== TG 18:2_34:0 ==

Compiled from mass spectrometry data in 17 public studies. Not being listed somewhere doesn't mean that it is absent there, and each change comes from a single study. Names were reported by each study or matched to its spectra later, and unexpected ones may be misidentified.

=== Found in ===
* blood plasma (Homo sapiens) [4 studies]
* liver (Mus musculus) [2 studies]
* blood serum (Bos taurus) [1 study]
* blood serum (Homo sapiens) [1 study]
* umbilical cord blood plasma (Homo sapiens) [1 study]
* MCF-7 cells (Homo sapiens) [1 study]
* T-47D cells (Homo sapiens) [1 study]
* feces (Homo sapiens) [1 study]
* A549 cells (Homo sapiens) [1 study]
* bone marrow-derived macrophages (Mus musculus) [1 study]
* liver tumor (Mus musculus) [1 study]
* blood plasma (Mus musculus) [1 study]
* white adipose tissue (Myotis lucifugus) [1 study]
* liver (Rattus norvegicus) [1 study]

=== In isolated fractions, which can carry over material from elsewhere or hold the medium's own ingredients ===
* SH-SY5Y cells, endolysosomes (Homo sapiens) [1 study]

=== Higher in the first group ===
* long-chain triglyceride ketogenic diet vs control diet — plasma of mice bearing A375 human melanoma xenografts — 3.5x (n=11)
* LCT-MCT ketogenic diet vs control diet — plasma of mice bearing A375 human melanoma xenografts — 3.2x (n=10)
* long-chain triglyceride ketogenic diet vs control diet — plasma of mice bearing WM3000 human melanoma xenografts — 6.5x (n=12)
* LCT-MCT ketogenic diet vs control diet — plasma of mice bearing WM3000 human melanoma xenografts — 5x (n=12); this study has 2 more such comparisons
* acetylated LDL preload vs untreated — bone marrow-derived macrophages from male C57BL/6J mice — 110x (n=4)
* TLR3 ligand (48 h) vs untreated — bone marrow-derived macrophages from male C57BL/6J mice — 22x (n=4)
* TLR4 ligand (48 h) vs untreated — bone marrow-derived macrophages from male C57BL/6J mice — 45x (n=4)
* TLR7 ligand (48 h) vs untreated — bone marrow-derived macrophages from male C57BL/6J mice — 1.9x (n=4); this study has 4 more such comparisons
* TLR3 ligand (24 h) vs untreated — bone marrow-derived macrophages differentiated in culture from C57BL/6J mice — 2.8x (n=4)
* TLR4 ligand (24 h) vs untreated — bone marrow-derived macrophages differentiated in culture from C57BL/6J mice — 2.7x (n=4)
* TLR2 ligand (48 h) vs untreated — bone marrow-derived macrophages differentiated in culture from C57BL/6J mice — 1.7x (n=4)
* TLR3 ligand (48 h) vs untreated — bone marrow-derived macrophages differentiated in culture from C57BL/6J mice — 16x (n=4); this study has 2 more such comparisons
* TLR2 ligand (48 h) vs untreated, wild type — bone marrow-derived macrophages from C57BL/6J mice — 1.9x (n=4)
* TLR3 ligand (48 h) vs untreated, wild type — bone marrow-derived macrophages from C57BL/6J mice — 11x (n=3)
* TLR4 ligand (48 h) vs untreated, wild type — bone marrow-derived macrophages from C57BL/6J mice — 14x (n=4)
* TLR4 ligand (48 h) vs untreated, TRIF knockout — bone marrow-derived macrophages from C57BL/6J mice — 3.2x (n=3)
* TLR2 ligand (48 h) vs untreated — bone marrow-derived macrophages from C57BL/6J mice — 1.7x (n=4)
* TLR3 ligand (48 h) vs untreated — bone marrow-derived macrophages from C57BL/6J mice — 25x (n=4)
* TLR4 ligand (48 h) vs untreated — bone marrow-derived macrophages from C57BL/6J mice — 14x (n=4)
* TLR7 ligand (48 h) vs untreated — bone marrow-derived macrophages from C57BL/6J mice — 6.8x (n=4); this study has 2 more such comparisons
* interferon-beta vs untreated — bone marrow-derived macrophages from C57BL/6J mice, wild-type — 1.6x (n=4)
* interferon-gamma vs untreated — bone marrow-derived macrophages from C57BL/6J mice, wild-type — 1.6x (n=4)
* TLR3 ligand vs untreated — bone marrow-derived macrophages from C57BL/6J mice, wild-type — 8.7x (n=4)
* TLR4 ligand vs untreated — bone marrow-derived macrophages from C57BL/6J mice, wild-type — 4.5x (n=4); this study has 3 more such comparisons
* high fat diet vs control diet, both PBS injected — liver of adult male C57BL/6N mice — 9.6x (n=4)
* giredestrant (7 days) vs DMSO — human MCF-7 breast cancer cells — 2.8x (n=4)
* giredestrant (14 days) vs DMSO — human MCF-7 breast cancer cells — 1.7x (n=4)
* giredestrant (1 nM, 7 days) vs DMSO — human MCF-7 breast cancer cells — 3.2x (n=4)
* palbociclib (200 nM, 7 days) vs DMSO — human MCF-7 breast cancer cells — 2.5x (n=4)
* giredestrant plus palbociclib (7 days) vs DMSO — human MCF-7 breast cancer cells — 9.1x (n=4)